Title: Dmel\CG6983 – Adipose-secreted signaling protein, Drosophila melanogaster

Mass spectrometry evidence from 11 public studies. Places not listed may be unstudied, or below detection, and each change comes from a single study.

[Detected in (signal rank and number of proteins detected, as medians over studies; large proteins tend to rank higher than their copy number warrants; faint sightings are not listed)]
* prepupa	no. 850 of 6900 (1 study)
* head	no. 860 of 5300 (3 studies, 560 to 870)
* whole body	no. 1700 of 4300 (2 studies, 1200 to 2200)
* larva	no. 2000 of 5100 (2 studies, 1300 to 2700)
* testis	no. 3300 of 5700 (1 study)

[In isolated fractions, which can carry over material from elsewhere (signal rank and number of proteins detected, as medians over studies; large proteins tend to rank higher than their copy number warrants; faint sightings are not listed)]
* L2-4 cells, cytoplasm	no. 510 of 3300 (1 study)
* L2-4 cells, membranes	no. 1000 of 3900 (1 study)
* L2-4 cells, soluble nuclear extract	no. 1000 of 3800 (1 study)
* L2-4 cells, chromatin	no. 980 of 3400 (1 study)
* S2 cells, lipid droplets	no. 1100 of 4100 (1 study)

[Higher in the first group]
* salm knockdown vs wild type [indirect flight muscles of adult Drosophila melanogaster]: 4.3x (n=2)

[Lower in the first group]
* POLγ exonuclease-deficient mtDNA mutator vs tamas wild-type control [fat body of third instar Drosophila melanogaster larvae]: 3.2x (n=4)
* P. entomophila infection (16 h) vs uninfected [dissected guts of adult male Drosophila melanogaster]: 1.6x (n=5)

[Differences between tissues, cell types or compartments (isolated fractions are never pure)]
* jump muscle vs flight muscle [Drosophila melanogaster]: 3.3x higher (n=2)